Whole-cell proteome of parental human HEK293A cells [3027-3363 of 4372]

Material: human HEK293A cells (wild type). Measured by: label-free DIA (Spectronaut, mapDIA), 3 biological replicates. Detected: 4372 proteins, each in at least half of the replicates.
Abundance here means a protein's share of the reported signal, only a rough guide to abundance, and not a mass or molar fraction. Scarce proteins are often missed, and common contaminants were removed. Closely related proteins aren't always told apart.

| Symbol | Accession | Amount (ppm) | Seen in |
| --- | --- | --- | --- |
| COPS7B | Q9H9Q2 | 34 | 3/3 |
| SYMPK | Q92797 | 34 | 3/3 |
| FKBP15 | Q5T1M5 | 34 | 3/3 |
| SPIRE1 | Q08AE8 | 34 | 3/3 |
| CA8 | P35219 | 34 | 3/3 |
| UBL7 | Q96S82 | 34 | 3/3 |
| CHCHD1 | Q96BP2 | 34 | 3/3 |
| ANAPC2 | Q9UJX6 | 34 | 3/3 |
| COMMD2 | Q86X83 | 33 | 3/3 |
| SPOUT1 | Q5T280 | 33 | 3/3 |
| CAND2 | O75155 | 33 | 3/3 |
| VPS39 | Q96JC1 | 33 | 3/3 |
| REEP4 | Q9H6H4 | 33 | 3/3 |
| ANKRD52 | Q8NB46 | 33 | 3/3 |
| COA4 | Q9NYJ1 | 33 | 3/3 |
| KIF3A | Q9Y496 | 33 | 3/3 |
| GGA2 | Q9UJY4 | 33 | 3/3 |
| TMEM263 | Q8WUH6 | 33 | 3/3 |
| RXRA | P19793 | 33 | 3/3 |
| AP3M1 | Q9Y2T2 | 33 | 3/3 |
| MED4 | Q9NPJ6 | 33 | 3/3 |
| TATDN1 | Q6P1N9 | 33 | 3/3 |
| H6PD | O95479 | 33 | 3/3 |
| TFIP11 | Q9UBB9 | 33 | 3/3 |
| NEMF | O60524 | 33 | 3/3 |
| BCKDK | O14874 | 33 | 3/3 |
| ZZEF1 | O43149 | 33 | 3/3 |
| ACSF3 | Q4G176 | 32 | 3/3 |
| DYNC2H1 | Q8NCM8 | 32 | 3/3 |
| NEDD4L | Q96PU5 | 32 | 3/3 |
| ZC3H7A | Q8IWR0 | 32 | 3/3 |
| P4HA2 | O15460 | 32 | 3/3 |
| ATXN2 | Q99700 | 32 | 3/3 |
| ZNF638 | Q14966 | 32 | 3/3 |
| ABT1 | Q9ULW3 | 32 | 3/3 |
| WIZ | O95785 | 32 | 3/3 |
| ESF1 | Q9H501 | 32 | 3/3 |
| CCNB1 | P14635 | 32 | 3/3 |
| TSC2 | P49815 | 32 | 3/3 |
| ARFGAP3 | Q9NP61 | 32 | 3/3 |
| DHRS4 | Q9BTZ2 | 32 | 3/3 |
| ARRB1 | P49407 | 32 | 3/3 |
| CTCF | P49711 | 32 | 3/3 |
| USP13 | Q92995 | 32 | 3/3 |
| PSME4 | Q14997 | 32 | 3/3 |
| SLC44A1 | Q8WWI5 | 32 | 3/3 |
| SLMAP | Q14BN4 | 32 | 3/3 |
| PAK4 | O96013 | 32 | 3/3 |
| TPX2 | Q9ULW0 | 32 | 3/3 |
| TJP2 | Q9UDY2 | 32 | 3/3 |
| SYPL1 | Q16563 | 32 | 3/3 |
| RANBP2 | P49792 | 32 | 3/3 |
| GPALPP1 | Q8IXQ4 | 32 | 3/3 |
| AIDA | Q96BJ3 | 32 | 3/3 |
| DIAPH3 | Q9NSV4 | 31 | 3/3 |
| TRMT61A | Q96FX7 | 31 | 3/3 |
| ACSL1 | P33121 | 31 | 3/3 |
| BCKDHA | P12694 | 31 | 3/3 |
| CSNK1A1 | P48729 | 31 | 3/3 |
| TMED2 | Q15363 | 31 | 3/3 |
| GGA1 | Q9UJY5 | 31 | 3/3 |
| BAK1 | Q16611 | 31 | 3/3 |
| GLG1 | Q92896 | 31 | 3/3 |
| TOR3A | Q9H497 | 31 | 3/3 |
| CKAP2 | Q8WWK9 | 31 | 3/3 |
| ARMC8 | Q8IUR7 | 31 | 3/3 |
| ARHGAP35 | Q9NRY4 | 31 | 3/3 |
| METTL13 | Q8N6R0 | 31 | 3/3 |
| BRCC3 | P46736 | 31 | 3/3 |
| RACGAP1 | Q9H0H5 | 31 | 3/3 |
| GPATCH4 | Q5T3I0 | 31 | 3/3 |
| ELMO2 | Q96JJ3 | 31 | 3/3 |
| TMEM160 | Q9NX00 | 31 | 3/3 |
| SLC39A14 | Q15043 | 31 | 3/3 |
| NTAN1 | Q96AB6 | 31 | 3/3 |
| GTF2H4 | Q92759 | 31 | 3/3 |
| RPS6KA1 | Q15418 | 31 | 3/3 |
| HSD17B8 | Q92506 | 31 | 3/3 |
| EXOC1 | Q9NV70 | 31 | 3/3 |
| CTU1 | Q7Z7A3 | 31 | 3/3 |
| PPP4R2 | Q9NY27 | 31 | 3/3 |
| SAMD4B | Q5PRF9 | 31 | 3/3 |
| PRPSAP2 | O60256 | 31 | 3/3 |
| STEAP3 | Q658P3 | 31 | 3/3 |
| NAA35 | Q5VZE5 | 31 | 3/3 |
| RABGAP1 | Q9Y3P9 | 31 | 3/3 |
| HOOK3 | Q86VS8 | 31 | 3/3 |
| STEEP1 | Q9H5V9 | 30 | 3/3 |
| EPN1 | Q9Y6I3 | 30 | 3/3 |
| MFSD10 | Q14728 | 30 | 3/3 |
| SRA1 | Q9HD15 | 30 | 3/3 |
| SKIC2 | Q15477 | 30 | 3/3 |
| UTP25 | Q68CQ4 | 30 | 3/3 |
| NDUFA11 | Q86Y39 | 30 | 3/3 |
| MAPT | P10636 | 30 | 3/3 |
| NIFK | Q9BYG3 | 30 | 3/3 |
| ATP9A | O75110 | 30 | 3/3 |
| DNAJC10 | Q8IXB1 | 30 | 3/3 |
| MAP3K20 | Q9NYL2 | 30 | 3/3 |
| PTPRA | P18433 | 30 | 3/3 |
| PODXL | O00592 | 30 | 3/3 |
| WDR45B | Q5MNZ6 | 30 | 3/3 |
| COMMD3 | Q9UBI1 | 30 | 3/3 |
| PPT2 | Q9UMR5 | 30 | 3/3 |
| RIOK1 | Q9BRS2 | 30 | 3/3 |
| RAB23 | Q9ULC3 | 30 | 3/3 |
| MED27 | Q6P2C8 | 30 | 3/3 |
| GCA | P28676 | 30 | 3/3 |
| WDR41 | Q9HAD4 | 30 | 3/3 |
| DAGLB | Q8NCG7 | 30 | 3/3 |
| BLOC1S3 | Q6QNY0 | 30 | 3/3 |
| GTF3C3 | Q9Y5Q9 | 30 | 3/3 |
| BPTF | Q12830 | 30 | 3/3 |
| UNC93B1 | Q9H1C4 | 30 | 3/3 |
| LIMA1 | Q9UHB6 | 30 | 3/3 |
| PNN | Q9H307 | 30 | 3/3 |
| CHCHD4 | Q8N4Q1 | 30 | 3/3 |
| ATG2A | Q2TAZ0 | 30 | 3/3 |
| AKAP13 | Q12802 | 29 | 3/3 |
| MTMR2 | Q13614 | 29 | 3/3 |
| SNX30 | Q5VWJ9 | 29 | 3/3 |
| ACIN1 | Q9UKV3 | 29 | 3/3 |
| PRKAR2B | P31323 | 29 | 3/3 |
| TRMT11 | Q7Z4G4 | 29 | 3/3 |
| AQR | O60306 | 29 | 3/3 |
| PTGR2 | Q8N8N7 | 29 | 3/3 |
| LRWD1 | Q9UFC0 | 29 | 3/3 |
| CHM | P24386 | 29 | 3/3 |
| SCAF8 | Q9UPN6 | 29 | 3/3 |
| RBM25 | P49756 | 29 | 3/3 |
| FTSJ3 | Q8IY81 | 29 | 3/3 |
| DYNLT3 | P51808 | 29 | 3/3 |
| CHMP6 | Q96FZ7 | 29 | 3/3 |
| SMIM20 | Q8N5G0 | 29 | 3/3 |
| HAUS4 | Q9H6D7 | 29 | 3/3 |
| CPSF4 | O95639 | 29 | 3/3 |
| CFAP20 | Q9Y6A4 | 29 | 3/3 |
| INPP4A | Q96PE3 | 29 | 3/3 |
| SNX18 | Q96RF0 | 29 | 3/3 |
| KNTC1 | P50748 | 29 | 3/3 |
| DHX38 | Q92620 | 29 | 3/3 |
| PRKACA | P17612 | 29 | 3/3 |
| MRPS12 | O15235 | 29 | 3/3 |
| EIF2AK4 | Q9P2K8 | 29 | 3/3 |
| PTCD1 | O75127 | 29 | 3/3 |
| TMEM126A | Q9H061 | 29 | 3/3 |
| UBE2H | P62256 | 29 | 3/3 |
| COG6 | Q9Y2V7 | 29 | 3/3 |
| ARPC3 | O15145 | 29 | 3/3 |
| TBC1D2B | Q9UPU7 | 29 | 3/3 |
| KTI12 | Q96EK9 | 29 | 3/3 |
| STX10 | O60499 | 29 | 3/3 |
| ATP11C | Q8NB49 | 29 | 2/3 |
| ZC3H7B | Q9UGR2 | 29 | 3/3 |
| TBC1D23 | Q9NUY8 | 29 | 3/3 |
| MED12 | Q93074 | 28 | 3/3 |
| MED11 | Q9P086 | 28 | 3/3 |
| CLN6 | Q9NWW5 | 28 | 3/3 |
| SLC5A6 | Q9Y289 | 28 | 3/3 |
| GOLPH3L | Q9H4A5 | 28 | 3/3 |
| C2CD5 | Q86YS7 | 28 | 3/3 |
| SPC24 | Q8NBT2 | 28 | 3/3 |
| MAZ | P56270 | 28 | 3/3 |
| TSR3 | Q9UJK0 | 28 | 3/3 |
| CEP85 | Q6P2H3 | 28 | 3/3 |
| WTAP | Q15007 | 28 | 3/3 |
| TTI1 | O43156 | 28 | 3/3 |
| GTPBP10 | A4D1E9 | 28 | 3/3 |
| CCDC88A | Q3V6T2 | 28 | 3/3 |
| WRAP53 | Q9BUR4 | 28 | 3/3 |
| YTHDF1 | Q9BYJ9 | 28 | 3/3 |
| VWA8 | A3KMH1 | 28 | 3/3 |
| TMEM161A | Q9NX61 | 28 | 3/3 |
| HMGN1 | P05114 | 28 | 3/3 |
| CCDC97 | Q96F63 | 28 | 3/3 |
| PTGR3 | Q8N4Q0 | 28 | 3/3 |
| SEPTIN6 | Q14141 | 28 | 3/3 |
| ADD2 | P35612 | 28 | 3/3 |
| CRTC1 | Q6UUV9 | 28 | 3/3 |
| GPRASP2 | Q96D09 | 28 | 3/3 |
| ABHD14B | Q96IU4 | 28 | 3/3 |
| CRYZL1 | O95825 | 28 | 3/3 |
| HTT | P42858 | 28 | 3/3 |
| EHHADH | Q08426 | 28 | 3/3 |
| PXN | P49023 | 28 | 3/3 |
| SYNE2 | Q8WXH0 | 28 | 3/3 |
| ARHGAP5 | Q13017 | 28 | 3/3 |
| TRMU | O75648 | 28 | 3/3 |
| ENGASE | Q8NFI3 | 28 | 3/3 |
| POLE | Q07864 | 28 | 3/3 |
| PNPLA6 | Q8IY17 | 27 | 3/3 |
| TRRAP | Q9Y4A5 | 27 | 3/3 |
| MRGBP | Q9NV56 | 27 | 3/3 |
| SYNRG | Q9UMZ2 | 27 | 3/3 |
| RANGRF | Q9HD47 | 27 | 3/3 |
| LIMD1 | Q9UGP4 | 27 | 3/3 |
| PCCB | P05166 | 27 | 3/3 |
| MYADM | Q96S97 | 27 | 3/3 |
| PALD1 | Q9ULE6 | 27 | 3/3 |
| PPOX | P50336 | 27 | 3/3 |
| RAB22A | Q9UL26 | 27 | 3/3 |
| ARL6IP1 | Q15041 | 27 | 2/3 |
| METTL1 | Q9UBP6 | 27 | 3/3 |
| BID | P55957 | 27 | 3/3 |
| ATG5 | Q9H1Y0 | 27 | 3/3 |
| STX17 | P56962 | 27 | 3/3 |
| DOCK1 | Q14185 | 27 | 3/3 |
| TEX10 | Q9NXF1 | 27 | 3/3 |
| TOE1 | Q96GM8 | 27 | 3/3 |
| RUFY3 | Q7L099 | 27 | 3/3 |
| ANAPC4 | Q9UJX5 | 27 | 3/3 |
| UTRN | P46939 | 27 | 3/3 |
| BRD8 | Q9H0E9 | 27 | 3/3 |
| GNPAT | O15228 | 27 | 3/3 |
| PWP2 | Q15269 | 27 | 3/3 |
| GPC1 | P35052 | 27 | 3/3 |
| GAA | P10253 | 27 | 3/3 |
| PDK2 | Q15119 | 27 | 3/3 |
| ALDH4A1 | P30038 | 27 | 3/3 |
| ODR4 | Q5SWX8 | 27 | 3/3 |
| CHEK1 | O14757 | 27 | 3/3 |
| ECD | O95905 | 27 | 3/3 |
| MTIF2 | P46199 | 27 | 3/3 |
| HERC2 | O95714 | 27 | 3/3 |
| CKS2 | P33552 | 27 | 3/3 |
| TRAPPC11 | Q7Z392 | 27 | 3/3 |
| ERBIN | Q96RT1 | 27 | 3/3 |
| SON | P18583 | 27 | 3/3 |
| DPH1 | Q9BZG8 | 27 | 3/3 |
| DHX37 | Q8IY37 | 27 | 3/3 |
| GNA13 | Q14344 | 27 | 3/3 |
| DUSP9 | Q99956 | 27 | 3/3 |
| PLEKHA5 | Q9HAU0 | 27 | 3/3 |
| METTL5 | Q9NRN9 | 27 | 3/3 |
| RNASET2 | O00584 | 27 | 3/3 |
| ITGA1 | P56199 | 27 | 3/3 |
| SRSF10 | O75494 | 27 | 3/3 |
| NPC1 | O15118 | 27 | 3/3 |
| TIMM22 | Q9Y584 | 26 | 3/3 |
| PREPL | Q4J6C6 | 26 | 3/3 |
| SNAP23 | O00161 | 26 | 3/3 |
| KIF2C | Q99661 | 26 | 3/3 |
| TRIO | O75962 | 26 | 3/3 |
| PREP | P48147 | 26 | 3/3 |
| MIER1 | Q8N108 | 26 | 3/3 |
| MNAT1 | P51948 | 26 | 3/3 |
| ZNF512 | Q96ME7 | 26 | 3/3 |
| EXOC6 | Q8TAG9 | 26 | 3/3 |
| ASDURF | L0R819 | 26 | 3/3 |
| TBC1D9B | Q66K14 | 26 | 3/3 |
| PRPF38B | Q5VTL8 | 26 | 3/3 |
| UPF3B | Q9BZI7 | 26 | 3/3 |
| KDSR | Q06136 | 26 | 3/3 |
| NUDT16L1 | Q9BRJ7 | 26 | 3/3 |
| HSD17B7 | P56937 | 26 | 3/3 |
| MAPK13 | O15264 | 26 | 3/3 |
| NIPBL | Q6KC79 | 26 | 3/3 |
| ITCH | Q96J02 | 26 | 3/3 |
| CCS | O14618 | 26 | 3/3 |
| SBNO1 | A3KN83 | 26 | 3/3 |
| SH3GL2 | Q99962 | 26 | 3/3 |
| USP19 | O94966 | 26 | 3/3 |
| NSMCE3 | Q96MG7 | 26 | 3/3 |
| ATG9A | Q7Z3C6 | 26 | 3/3 |
| TMEM179B | Q7Z7N9 | 26 | 3/3 |
| CERT1 | Q9Y5P4 | 26 | 3/3 |
| MICAL3 | Q7RTP6 | 26 | 3/3 |
| SPARC | P09486 | 26 | 3/3 |
| NCK2 | O43639 | 26 | 3/3 |
| MAOA | P21397 | 26 | 3/3 |
| ALG9 | Q9H6U8 | 26 | 3/3 |
| DOHH | Q9BU89 | 26 | 3/3 |
| CHD4 | Q14839 | 26 | 3/3 |
| PEX1 | O43933 | 26 | 3/3 |
| DNAJB4 | Q9UDY4 | 26 | 3/3 |
| FHL3 | Q13643 | 26 | 3/3 |
| POLR3E | Q9NVU0 | 25 | 3/3 |
| MRFAP1 | Q9Y605 | 25 | 3/3 |
| ENPP4 | Q9Y6X5 | 25 | 3/3 |
| LYRM4 | Q9HD34 | 25 | 3/3 |
| CCDC137 | Q6PK04 | 25 | 3/3 |
| GTPBP4 | Q9BZE4 | 25 | 3/3 |
| RING1 | Q06587 | 25 | 3/3 |
| ISCA2 | Q86U28 | 25 | 3/3 |
| AACS | Q86V21 | 25 | 3/3 |
| BRD3 | Q15059 | 25 | 3/3 |
| CDK6 | Q00534 | 25 | 3/3 |
| SMG1 | Q96Q15 | 25 | 3/3 |
| PHC2 | Q8IXK0 | 25 | 3/3 |
| LPGAT1 | Q92604 | 25 | 3/3 |
| FIBP | O43427 | 25 | 3/3 |
| ITGAV | P06756 | 25 | 3/3 |
| ABHD11 | Q8NFV4 | 25 | 3/3 |
| STK38L | Q9Y2H1 | 25 | 3/3 |
| TIMMDC1 | Q9NPL8 | 25 | 3/3 |
| ENDOD1 | O94919 | 25 | 3/3 |
| ERLEC1 | Q96DZ1 | 25 | 3/3 |
| PPP6R2 | O75170 | 25 | 3/3 |
| FAM169A | Q9Y6X4 | 25 | 3/3 |
| STAT2 | P52630 | 25 | 3/3 |
| DVL2 | O14641 | 25 | 3/3 |
| RUFY1 | Q96T51 | 25 | 3/3 |
| FSD1 | Q9BTV5 | 25 | 3/3 |
| RBM33 | Q96EV2 | 25 | 3/3 |
| TNS3 | Q68CZ2 | 25 | 3/3 |
| CDC25C | P30307 | 25 | 3/3 |
| SMAP2 | Q8WU79 | 25 | 3/3 |
| DDX55 | Q8NHQ9 | 25 | 3/3 |
| TAF8 | Q7Z7C8 | 25 | 3/3 |
| TTC33 | Q6PID6 | 25 | 3/3 |
| GIT2 | Q14161 | 25 | 3/3 |
| UXT | Q9UBK9 | 25 | 3/3 |
| MTM1 | Q13496 | 25 | 3/3 |
| PBRM1 | Q86U86 | 25 | 3/3 |
| SDF4 | Q9BRK5 | 25 | 3/3 |
| CRBN | Q96SW2 | 25 | 3/3 |
| CCDC90B | Q9GZT6 | 25 | 3/3 |
| CUL5 | Q93034 | 25 | 3/3 |
| SLC27A2 | O14975 | 25 | 3/3 |
| WASHC4 | Q2M389 | 24 | 3/3 |
| SIRT2 | Q8IXJ6 | 24 | 3/3 |
| URI1 | O94763 | 24 | 3/3 |
| WNK2 | Q9Y3S1 | 24 | 3/3 |
| CIAO3 | Q9H6Q4 | 24 | 3/3 |
| ARPIN | Q7Z6K5 | 24 | 3/3 |
| ARID1A | O14497 | 24 | 3/3 |
| CDAN1 | Q8IWY9 | 24 | 3/3 |
| EXOSC10 | Q01780 | 24 | 3/3 |
| PPWD1 | Q96BP3 | 24 | 3/3 |
| GPATCH8 | Q9UKJ3 | 24 | 3/3 |
| NUP107 | P57740 | 24 | 3/3 |
| LIN28B | Q6ZN17 | 24 | 3/3 |
| PTK2 | Q05397 | 24 | 3/3 |
| TCF25 | Q9BQ70 | 24 | 3/3 |
| GORASP2 | Q9H8Y8 | 24 | 3/3 |
| TRAPPC5 | Q8IUR0 | 24 | 3/3 |
| ORC5 | O43913 | 24 | 3/3 |